nonA-l, Protein no-on-transient A, Drosophila melanogaster [Q24113]

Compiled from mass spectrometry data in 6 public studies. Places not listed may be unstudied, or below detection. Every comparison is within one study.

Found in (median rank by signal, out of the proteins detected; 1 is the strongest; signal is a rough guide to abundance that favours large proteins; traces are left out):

testis	#350 of 5700 (1 study)
head	#3100 of 5800 (2 studies, 2800 to 3400)
prepupa	#3700 of 6900 (1 study)

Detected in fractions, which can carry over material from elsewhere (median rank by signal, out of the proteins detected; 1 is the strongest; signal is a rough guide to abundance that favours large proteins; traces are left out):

embryo, nucleus	#770 of 3600 (1 study)

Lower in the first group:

Lsp2 knockdown vs control [Drosophila melanogaster prepupae]: 2.1x (n=6)

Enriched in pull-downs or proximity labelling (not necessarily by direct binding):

UV crosslinked vs non-crosslinked [oligo-dT polyA+ RNA pull-downs from Drosophila S2 cells]: 18x (n=3)